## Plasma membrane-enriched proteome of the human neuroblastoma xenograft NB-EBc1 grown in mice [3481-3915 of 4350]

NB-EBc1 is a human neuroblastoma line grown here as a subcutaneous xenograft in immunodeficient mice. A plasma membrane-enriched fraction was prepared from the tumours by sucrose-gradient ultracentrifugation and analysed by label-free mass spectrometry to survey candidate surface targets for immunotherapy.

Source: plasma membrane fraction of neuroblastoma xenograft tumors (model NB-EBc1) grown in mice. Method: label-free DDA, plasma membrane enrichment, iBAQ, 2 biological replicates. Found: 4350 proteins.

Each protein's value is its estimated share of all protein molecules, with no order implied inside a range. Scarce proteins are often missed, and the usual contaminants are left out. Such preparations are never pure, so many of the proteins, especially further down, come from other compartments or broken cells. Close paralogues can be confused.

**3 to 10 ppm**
gene_name	known_location
ACHE	synapse and secreted
ACO1	cytoplasm and cytosol
ACTA1	cytoplasm and cytoskeleton
AFTPH	cytoplasm and perinuclear region
AKAP1	mitochondrion
AKAP5	postsynaptic recycling endosome membrane and cell projection
AKR7A2/AKR7L	mitochondrion and Golgi
AKT3	nucleus and cytoplasm
AP3B2	cytoplasmic vesicle and clathrin-coated vesicle membrane
APLP1	cell membrane and cytoplasm
ARFGEF1	cytoplasm and perinuclear region
ARFIP2	Golgi
ASL	
ATG7	cytoplasm and preautophagosomal structure
ATXN3	nucleus and lysosome
B4GALT5	Golgi
BICD2	Golgi and cytoplasm
BRAT1	nucleus and cytoplasm
CALD1	cytoplasm and cytoskeleton
CAPN1	cytoplasm and cell membrane
CARM1	nucleus and cytoplasm
CCND1	nucleus and cytoplasm
CD93	cell membrane
CDK9	nucleus and cytoplasm
CERS1	endoplasmic reticulum
CLIP2	cytoplasm and cytoskeleton
CLSTN3	postsynaptic cell membrane and endoplasmic reticulum
COASY	cytoplasm and mitochondrion
COG1	Golgi
COG3	Golgi
CPSF1	nucleus and nucleoplasm
CPSF2	nucleus
CPT1C	cell projection and dendrite
CTBP2	nucleus and synapse
CUL2	nucleus
DCLK1	
DDX49	nucleus and nucleolus
DGKZ	nucleus and cytoplasm
DLGAP4	membrane
DNM1	cell membrane and membrane
ECEL1	membrane
ECI1	mitochondrion
ECPAS	endoplasmic reticulum and endosome
EMG1	nucleus and nucleolus
EOGT	endoplasmic reticulum
F2	secreted and extracellular space
FAM118B	nucleus and cajal body
FANCI	nucleus and cytoplasm
FLNC	cytoplasm and membrane
GATA2	nucleus
GCLM	
GLTP	cytoplasm
GMPPB	cytoplasm
GOLGA2	Golgi and endoplasmic reticulum
GSDME	cell membrane and cytoplasm
GTF3C1	nucleus
GTPBP10	nucleus and nucleolus
HDGFL2	nucleus and cytoplasm
HDHD5	
HEXA	lysosome
HNRNPH3	nucleus
IFI16	nucleus and cytoplasm
ITGB2	cell membrane and membrane raft
ITPK1	
ITPR2	endoplasmic reticulum and cytoplasmic vesicle
KCMF1	cytoplasm and late endosome
KCNB2	cell membrane and perikaryon
KCNK3	cell membrane
KCNN3	cell membrane and cytoplasm
KCTD10	nucleus
KIF14	nucleus and cytoplasm
KTI12	
LPP	nucleus and cytoplasm
MACROH2A2	nucleus and chromosome
MAPK8IP3	cytoplasm and Golgi
ME2	mitochondrion
MED4	nucleus
MON1B	
MRPL13	mitochondrion
MRPS31	mitochondrion
MSI1	cytoplasm and nucleus
MTA2	nucleus
MTHFD1L	mitochondrion
MYEF2	nucleus
NCAPD3	nucleus
NCAPH2	nucleus and chromosome
NHP2	nucleus and nucleolus
NIBAN1	cytoplasm and membrane
NLGN2	cell membrane and postsynaptic cell membrane
NME7	cytoplasm and cytoskeleton
NOMO1	endoplasmic reticulum
NUDT4B/NUDT4	cytoplasm
OSBPL1A	late endosome
PAG1	cell membrane
PCDHGA11	cell membrane
PDE2A	cell membrane and mitochondrion
PDLIM5	postsynaptic density and presynapse
PELP1	nucleus and nucleolus
PLS1	cytoplasm and cell projection
PNN	nucleus and cell junction
POLD2	nucleus
POLDIP3	nucleus and cytoplasm
POM121C	nucleus and nuclear pore complex
PPFIBP1	cytoplasm and cell cortex
PPIL3	
PPP1CA	cytoplasm and nucleus
PPP1R18	cytoplasm and cytoskeleton
PRRC2C	cytoplasm and stress granule
PTCH1	cell membrane
PTPRN	membrane and cytoplasmic vesicle
QPCTL	Golgi
QPRT	
RAB30	membrane and Golgi
RACGAP1	nucleus and cytoplasm
RANBP2	nucleus and nuclear pore complex
RANBP3	cytoplasm and nucleus
RANBP6	cytoplasm and nucleus
RND3	Golgi
RNF149	membrane
RTTN	cytoplasm and cytoskeleton
SCO2	mitochondrion
SEC31A	cytoplasm and cytoplasmic vesicle
SEMA5B	membrane
SERPINE2	secreted and extracellular space
SFXN4	mitochondrion
SH3KBP1	cytoplasm and cytoskeleton
SLC1A1	cell membrane and apical cell membrane
SLC25A32	mitochondrion
SLC27A2	endoplasmic reticulum and peroxisome
SLC2A6	lysosome
SLC38A7	lysosome and cell projection
SLCO4A1	cell membrane
SMARCA1	nucleus and chromosome
SMU1	cytoplasm and nucleus
SPAST	membrane and endoplasmic reticulum
SRL	sarcoplasmic reticulum lumen and sarcoplasmic reticulum membrane
ST3GAL6	Golgi
ST6GAL1	Golgi and secreted
STAB1	membrane
SUCLA2	mitochondrion
TMCC1	endoplasmic reticulum
TMEM129	endoplasmic reticulum
TMEM59	late endosome membrane and lysosome
TMEM94	endoplasmic reticulum
TNC	secreted and extracellular space
TRAM1L1	endoplasmic reticulum
TSPAN33	cell membrane and cell junction
TST	mitochondrion
TTC4	nucleus and nucleoplasm
TYMS	nucleus and cytoplasm
UBA6	
UBQLN4	nucleus and cytoplasm
UHRF1	nucleus
UNC45A	cytoplasm and perinuclear region
UPF3B	nucleus and cytoplasm
VPS35L	membrane and endosome
VPS53	Golgi and endosome membrane
WDR11	cytoplasm and cytoskeleton
WDR26	cytoplasm and nucleus
ZRANB2	nucleus

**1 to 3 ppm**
gene	known_location
ABCA1	cell membrane and endosome
ACAP2	cell membrane and endosome membrane
ACOT8	peroxisome
ADAM15	endomembrane system and cell junction
ADGRB3	cell membrane
ALDH16A1	
ALS2	
AMOTL1	cell junction and tight junction
ANAPC5	nucleus and cytoplasm
ANGEL1	
ANK3	cytoplasm and cytoskeleton
ANO8	cell membrane
ARAF	
AREL1	
ARHGAP17	membrane and cytoplasm
ARHGEF11	cytoplasm and membrane
ARSD	lysosome
ATXN2L	membrane and cytoplasm
B3GNT2	Golgi
B4GALNT1	Golgi
BAIAP2L1	cytoplasm and cytoskeleton
BCAM	cell membrane
BCAR1	cell junction and focal adhesion
BDH1	mitochondrion
BNIP3	mitochondrion
BRAP	cytoplasm
BRD7	nucleus and chromosome
CACNB1	cell membrane and sarcolemma
CAMK1D	cytoplasm and nucleus
CD248	membrane
CDH11	cell membrane
CEP131	cytoplasm and cytoskeleton
CHST12	Golgi
CHSY1	Golgi and secreted
CIT	cytoplasm
CKMT2	mitochondrion
CLASP2	cytoplasm and cytoskeleton
CNOT10	cytoplasm and nucleus
CNOT11	cytoplasm and nucleus
CNTN3	cell membrane
COG7	Golgi
COL22A1	secreted and extracellular space
COL3A1	secreted and extracellular space
CPT2	mitochondrion
CRYZL1	early endosome
CSPG4	cell membrane and apical cell membrane
DCAF1	cytoplasm and nucleus
DCP1B	cytoplasm and nucleus
DCUN1D1	nucleus and cytoplasm
DDX20	cytoplasm and nucleus
DDX24	cytoplasm and nucleus
DDX46	nucleus and cajal body
DIP2B	cell projection and dendrite
DNAAF10	dynein axonemal particle
DOCK10	nucleus and cytoplasm
DTNA	cytoplasm and synapse
DTX3L	cytoplasm and nucleus
DUS3L	
ECHS1	mitochondrion
EDF1	cytoplasm and nucleus
EHBP1	cytoplasm and membrane
EHHADH	peroxisome
EIF2AK2	cytoplasm and nucleus
EIF4G3	
EPHA2	cell membrane and cell projection
ERCC1	nucleus and cytoplasm
ERI3	
FAM171A1	cell membrane
FARP2	
FBXL18	
FNDC3B	membrane
FOXRED1	mitochondrion
FRG1	nucleus and cajal body
FRMD5	membrane and cell junction
FRYL	
GABBR2	cell membrane and postsynaptic cell membrane
GAK	cytoplasm and perinuclear region
GBA2	endoplasmic reticulum and Golgi
GEMIN4	cytoplasm and nucleus
GFPT2	
GLCCI1	
GLMN	
GLS	mitochondrion and cytoplasm
GORAB	cytoplasm and Golgi
GPAM	mitochondrion
GRK2	cytoplasm and cell membrane
GRPEL1	mitochondrion
GSR	mitochondrion and cytoplasm
HACL1	peroxisome
HAUS2	cytoplasm and cytoskeleton
HDHD2	
HEATR1	nucleus and nucleolus
HEATR6	
HEG1	cell membrane and cell junction
HIF1AN	nucleus and cytoplasm
HOOK3	cytoplasm and cytoskeleton
HTATSF1	nucleus and chromosome
HTRA2	mitochondrion and endoplasmic reticulum
IARS2	mitochondrion
IFT122	cell projection and cilium
INF2	cytoplasm and perinuclear region
INTS3	nucleus and cytoplasm
IPO8	cytoplasm and nucleus
ITGB1BP1	nucleus and cytoplasm
ITSN1	endomembrane system and synapse
IVNS1ABP	cytoplasm and cytoskeleton
KCNH7	cell membrane
KCNT2	cell membrane
KIF1A	cytoplasm and cytoskeleton
KIF22	nucleus and cytoplasm
KIFBP	cytoplasm and cytoskeleton
KLHL20	cytoplasm and perinuclear region
KLHL42	cytoplasm and cytoskeleton
KNTC1	cytoplasm and nucleus
LARP1	cytoplasm and cytoplasmic granule
LARS2	mitochondrion
LIMD1	cytoplasm and nucleus
LPL	cell membrane and secreted
LRRFIP2	
LSM14B	cytoplasm and cytoplasmic ribonucleoprotein granule
LTBR	membrane
MAGED1	cytoplasm and cell membrane
MAP1S	nucleus and cytoplasm
MAPK8	cytoplasm and nucleus
MCUR1	mitochondrion
MED27	nucleus
MEGF8	membrane
MELK	cell membrane
METAP1	cytoplasm
MGAT5	Golgi and secreted
MIOS	lysosome
MLH1	nucleus and chromosome
MME	cell membrane
MOCS3	cytoplasm and cytosol
MPRIP	cytoplasm and cytoskeleton
MRPL19	mitochondrion
MTARC2	mitochondrion and peroxisome
MTFR1L	mitochondrion
MTMR14	cytoplasm
MTMR4	early endosome membrane and recycling endosome membrane
MTR	cytoplasm
MVK	cytoplasm and peroxisome
MYBBP1A	cytoplasm and nucleus
MYCBP2	nucleus and cell projection
MYH13	cytoplasm and myofibril
MYH6	cytoplasm and myofibril
MYO18A	Golgi and cytoplasm
NCAM2	cell membrane
NDRG4	cytoplasm and cytosol
NEK3	cytoplasm and cell projection
NF2	cell projection and filopodium membrane
NHLRC2	cytoplasm and cytosol
NOL4L	
NOL9	nucleus and nucleolus
NOLC1	nucleus and nucleolus
NOSIP	cytoplasm and nucleus
NRCAM	cell membrane and cell projection
NTM	cell membrane
NUB1	nucleus
NUF2	nucleus and chromosome
NUP160	nucleus and nuclear pore complex
NXF1	nucleus and nucleoplasm
NXN	cytoplasm and cytosol
OAT	mitochondrion
OGT	nucleus and cytoplasm
OLFM1	secreted and synapse
OSBPL5	endoplasmic reticulum
OSTM1	lysosome
PCBD1	cytoplasm and nucleus
PCDHB5	cell membrane
PCK2	mitochondrion
PDE4DIP	Golgi and cytoplasm
PDS5A	nucleus
PDZD8	endoplasmic reticulum
PEX16	peroxisome
PEX6	cytoplasm and cytosol
PHLDB2	cytoplasm and cell cortex
PHYHIPL	
PI4K2B	cytoplasm and cytosol
PLBD2	lysosome
PLCB3	cytoplasm and membrane
PLCG1	cell projection and lamellipodium
PLK1	nucleus and chromosome
PMPCB	mitochondrion
POLR3D	nucleus
PON1	secreted and extracellular space
PPA2	mitochondrion
PPP1R16A	cell membrane
PRCC	nucleus
PREPL	cytoplasm and cytosol
PRKAR2B	cytoplasm and cell membrane
PRKCA	cytoplasm and cell membrane
PRKD3	cytoplasm and membrane
PRPF6	nucleus and nucleoplasm
PTPRO	membrane
PUDP	
Q6ZSR9	
QNG1	
QRICH1	nucleus and cytoplasm
RAB15	cell membrane
RAD50	nucleus and chromosome
RAP1GAP2	cytoplasm and perinuclear region
RASA2	cytoplasm and perinuclear region
RASIP1	cytoplasm and perinuclear region
REEP2	membrane
RFFL	cytoplasm and cytosol
RIF1	nucleus and chromosome
RIMOC1	cytoplasm and cytosol
RING1	nucleus
RNF150	membrane
RNF214	
RNMT	nucleus
SCD5	endoplasmic reticulum
SDK1	cell membrane and synapse
SDK2	cell membrane and synapse
SEPTIN3	cytoplasm and cytoskeleton
SERPINC1	secreted and extracellular space
SESTD1	
SETD3	cytoplasm and nucleus
SFRP1	secreted
SIN3A	nucleus and nucleolus
SIRT5	mitochondrion and cytoplasm
SLC25A19	mitochondrion
SLC36A1	cell membrane and apical cell membrane
SLC43A2	cell membrane and basolateral cell membrane
SLC44A2	cell membrane and mitochondrion
SMARCD1	nucleus
SNX17	cytoplasm and early endosome
SORCS2	cell membrane and cell projection
SPATS2	cytoplasm
SPECC1	nucleus and membrane
SRCIN1	cytoplasm and cytoskeleton
SRRT	nucleus and nucleoplasm
SRSF9	nucleus
STAMBP	nucleus and membrane
STK38	nucleus and cytoplasm
STRN3	cytoplasm and membrane
SUN1	nucleus
TAB1	cytoplasm and cytosol
TAOK2	cytoplasmic vesicle membrane and cytoplasm
TBRG4	mitochondrion
TCAF1	cell membrane
TGFB1	secreted and extracellular space
TKFC	
TMCC3	endoplasmic reticulum
TMEM121B	
TMEM209	membrane and nucleus
TMEM260	endoplasmic reticulum and membrane
TMEM63C	endoplasmic reticulum and cell membrane
TNPO2	cytoplasm and nucleus
TPR	nucleus and nuclear pore complex
TSC22D1	cytoplasm and nucleus
TSPAN2	membrane
TTC27	
TTC28	cytoplasm and cytoskeleton
TUBGCP3	cytoplasm and cytoskeleton
TXLNA	
UBE3A	cytoplasm and nucleus
UBE4A	cytoplasm
USP29	cytoplasm and perinuclear region
USP7	nucleus and cytoplasm
VPS13C	mitochondrion and lipid droplet
VPS36	cytoplasm and endosome
VPS51	Golgi and recycling endosome
WAC	nucleus
WASHC2A	early endosome membrane and cell membrane
WBP11	nucleus and cytoplasm
WDR18	nucleus and nucleolus
WIPI2	preautophagosomal structure membrane
XPC	nucleus and chromosome
XPO6	nucleus and cytoplasm
YJU2	nucleus
YRDC	cytoplasm and mitochondrion
ZDHHC15	Golgi and postsynaptic density
ZDHHC6	endoplasmic reticulum